At4g34150 At4g34150, Arabidopsis thaliana [AT4G34150]

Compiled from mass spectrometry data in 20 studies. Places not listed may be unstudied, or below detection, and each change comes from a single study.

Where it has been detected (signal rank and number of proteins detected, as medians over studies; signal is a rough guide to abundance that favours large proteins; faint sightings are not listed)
* rosette; rank 1900 of 4600 (2 studies, 1300 to 2500)
* leaf; rank 1700 of 3000 (5 studies, 1400 to 2100)
* whole plant; rank 2800 of 8500 (2 studies, 2000 to 3600)
* seedling; rank 2700 of 6300 (3 studies, 2600 to 4400)
* shoot; rank 3000 of 6100 (2 studies, 1800 to 4100)
* root; rank 3400 of 7600 (3 studies, 2100 to 5600)

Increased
* phosphate vs phosphate-starved, in Arabidopsis thaliana suspension cell cultures: 1.6-fold (n=4)
* 3 h vs 0 h after dexamethasone-induced avrRpt2 expression, in the RPM1/RPS2-containing line, in membrane fraction of leaves of Arabidopsis thaliana plants with dexamethasone-inducible avrRpt2: 11-fold (n=3)
* combined high light and chilling stress (72 h) vs control conditions, in Col-0, in rosette leaves of Arabidopsis thaliana Col-0 plants: 2.3-fold (n=3)
* pNHP1 line vs wild type, in leaves of 28-day-old Arabidopsis thaliana plants: 2.9-fold (n=3)
* pNHP2 line vs wild type, in leaves of 28-day-old Arabidopsis thaliana plants: 3.1-fold (n=3)
* snap33-1 mutant vs wild type, in 12-day-old Arabidopsis thaliana seedlings: 2.3-fold (n=3)
* carbon starvation vs control with carbon, in Arabidopsis thaliana Col-0 plants: 2-fold (n=4)
* carbon starvation vs control with carbon, in atg5 knockout, in Arabidopsis thaliana plants: 1.9-fold (n=4)
* carbon starvation vs control with carbon, in atg7 knockout, in Arabidopsis thaliana plants: 1.6-fold (n=4)
* carbon starvation vs control with carbon, in atg8 nine-gene mutant, in Arabidopsis thaliana plants: 1.5-fold (n=4)

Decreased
* nitrogen starvation vs control with nitrogen, in Arabidopsis thaliana Col-0 plants: 1.7-fold (n=4)